== TGGT1_260540, alveolin domain containing intermediate filament IMC14 in Toxoplasma gondii ==

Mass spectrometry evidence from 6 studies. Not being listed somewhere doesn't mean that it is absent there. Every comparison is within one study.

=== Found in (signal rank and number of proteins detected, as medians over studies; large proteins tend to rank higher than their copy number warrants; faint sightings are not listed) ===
  tachyzoites  rank 650 of 4400 (3 studies, 620 to 930)
  cultured cells  rank 540 of 2600 (1 study)

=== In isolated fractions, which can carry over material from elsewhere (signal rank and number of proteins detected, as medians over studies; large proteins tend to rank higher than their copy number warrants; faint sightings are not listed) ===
  tachyzoites, cytoskeleton  rank 120 of 980 (1 study)

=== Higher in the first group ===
  iron depletion (deferoxamine) vs control [Toxoplasma gondii GT1 tachyzoites purified from infected human foreskin fibroblast cultures]: 1.9-fold (n=3)

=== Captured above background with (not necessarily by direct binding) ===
  TgTEP-TurboID vs wild type, 30 min biotin [streptavidin pull-downs of biotinylated proteins from Toxoplasma gondii RH tachyzoites]: quantified only in TgTEP-TurboID 30 min (n=3)